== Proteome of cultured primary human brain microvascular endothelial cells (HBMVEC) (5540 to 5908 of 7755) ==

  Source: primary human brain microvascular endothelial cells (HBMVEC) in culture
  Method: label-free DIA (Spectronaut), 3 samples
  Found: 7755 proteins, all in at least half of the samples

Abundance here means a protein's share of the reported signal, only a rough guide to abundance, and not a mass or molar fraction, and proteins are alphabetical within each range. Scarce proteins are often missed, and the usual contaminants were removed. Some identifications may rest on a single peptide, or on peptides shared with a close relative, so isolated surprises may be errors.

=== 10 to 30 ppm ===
  ABCC2
  ABLIM3
  ACD
  ACVR1
  ADGRL2
  ADPRH
  AGPAT5
  AHCYL2
  AK5
  AKAP10
  ALKBH4
  ALS2
  ANKRD28
  AP1G2
  AP5Z1
  APTX
  ARHGEF11
  ARHGEF28
  ARID4B
  ATF6
  ATF7
  ATG13
  ATP13A3
  ATP9B
  ATPAF1
  BAZ1A
  BAZ2A
  BIRC2
  BRCA2
  BSDC1
  BTBD10
  C5orf24
  CALHM5
  CCDC51
  CCNT2
  CCNYL1
  CDK5RAP2
  CENPH
  CEP44
  CHAF1B
  CHD2
  CHD8
  CHEK2
  CHPF2
  CIAO2A
  CIB1
  CLIC6
  COL12A1
  COX16
  COX7A1
  CTDNEP1
  CTDSPL2
  CTIF
  CTU1
  CUTC
  CYBA
  CYLD
  DAAM1
  DCAF11
  DCAF16
  DCHS1
  DCP1B
  DCXR
  DDR2
  DIPK1B
  DMXL1
  DNAH11
  DOLPP1
  EARS2
  EGFR
  ELMOD2
  ELOF1
  ELP2
  ENOSF1
  EXOSC2
  FAM168A
  FAM43A
  FBXO38
  FKRP
  FOSL2
  FOXK2
  FRY
  GDAP1
  GDE1
  GDPD5
  GRAP
  GRK5
  GTF2H4
  GTPBP8
  HDAC4
  HEATR6
  HECW2
  HELLS
  HELZ
  HELZ2
  HMG20B
  HPSE
  HSDL1
  IFNGR1
  IGFBP2
  IL3RA
  ING1
  ISCA1
  ISOC2
  ITPKB
  ITPR1
  KAT6A
  KCTD15
  KDM2A
  KIAA1191
  KIF14
  KIRREL1
  LDB1
  LPGAT1
  LPXN
  MADD
  MAP3K7
  MAPK11
  MARS2
  MAX
  MBLAC2
  MCM3AP
  MED10
  MED14
  MEF2C
  MELK
  MEN1
  MGME1
  MICU1
  MID1
  MIDEAS
  MRPL42
  MYO18A
  NAPRT
  NCAM1
  NCKIPSD
  NDUFV3
  NEBL
  NFATC2IP
  NLRP1
  NOA1
  NOL12
  NSMAF
  ODF2
  ORC3
  ORC5
  PAM
  PCMTD1
  PFKFB3
  PHIP
  PLEKHM2
  PLPP1
  POLR2M
  PRKCH
  PRKCI
  PRMT3
  PROSER2
  PRXL2C
  RAB4B
  RAMAC
  RBL2
  RBMXL1
  RERE
  RGL2
  RHBDF2
  RLIG1
  RNASEH2B
  RND3
  RNF170
  RNLS
  RSKR
  SAMD4B
  SERINC3
  SETD2
  SETDB1
  SFXN5
  SGPL1
  SH3RF1
  SHROOM1
  SLC25A16
  SLC39A10
  SLMAP
  SMAP2
  SMC5
  SMG7
  SOX17
  SPHK1
  SRGAP1
  ST3GAL1
  TBC1D17
  TBC1D22A
  TBCK
  TFPI
  THBS3
  TMEM175
  TNFAIP2
  TPK1
  TPST2
  TRIM4
  TRMT2A
  TRRAP
  TSEN54
  TTC7B
  TXNL4B
  UBAP1
  UBE2J2
  UTP25
  UXS1
  VAV3
  VPS8
  WARS2
  WDR41
  WDTC1
  ZBTB1
  ZBTB7A
  ZHX1
  ZMYM3
  ZNF346
  ZNF512B
  ZWINT

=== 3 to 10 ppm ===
  ABHD6
  ACAD8
  ADARB2
  AFG2B
  AFTPH
  AGTPBP1
  AKAP11
  AMOTL2
  ANKRD26
  ANKRD52
  APOE
  ARHGAP22
  ARNT
  ATF6B
  ATXN3
  B3GALT6
  BCL2L2
  BMI1
  BOLA3
  BORCS8
  C1orf198
  C1orf50
  C2CD2
  CA4
  CADPS2
  CAMSAP1
  CAPN7
  CCDC134
  CD68
  CDKN2A
  CDR2L
  CEP78
  CETN3
  CHAF1A
  CHTF18
  CHUK
  CLCNKB
  CLK3
  CLSTN3
  CNTNAP3B/CNTNAP3
  COQ6
  CPTP
  CRYBG3
  CSRP2
  DCBLD1
  DGUOK
  DHRSX
  DOK1
  DRAM2
  EHBP1
  ELP6
  ETNK1
  FARS2
  FDX2
  GGA2
  GUF1
  HAUS7
  HIRA
  HOMER1
  ID1
  IMPACT
  ING5
  KIAA0586
  KIF22
  KYAT1
  LRRC8D
  LYRM4
  MEAF6
  MED11
  MED6
  MET
  MNAT1
  MRC1
  MT-ND5
  MTFP1
  NAA40
  NCOA4
  NDUFAF5
  NDUFB7
  NEMP1
  NFKBIB
  NKAP
  NPR1
  NTAQ1
  NWD2
  OAS2
  OVOS2
  PALD1
  PDE4D
  PDRG1
  PGAP2
  PHLDA2
  PIK3CA
  PIK3CB
  PKP2
  PMF1
  PMM1
  POLR2K
  PRKRIP1
  PRPF18
  PRUNE2
  PTPRK
  PTPRM
  PUS3
  PXK
  PYGO2
  RALGAPA2
  RARS2
  RBM24/RBM38
  RCOR3
  REL
  RIN1
  RPUSD3
  SCRN2
  SDC1
  SELENOM
  SETD1A
  SFT2D2
  SIPA1L3
  SLC20A2
  SLC25A15
  SLC30A5
  SLC5A6
  SNX14
  SPAG1
  SPECC1
  STAMBP
  STEAP1
  SYT1
  TAP2
  TAPT1
  TAX1BP1
  TLK1
  TM6SF1
  TMEM41A
  TRMU
  TSC1
  TTC13
  TTI2
  UPF3B
  USP36
  WASF3
  WDR45B
  WIPI1
  YAF2
  ZBTB8OS
  ZMAT3
  ZNF503
  ZYG11B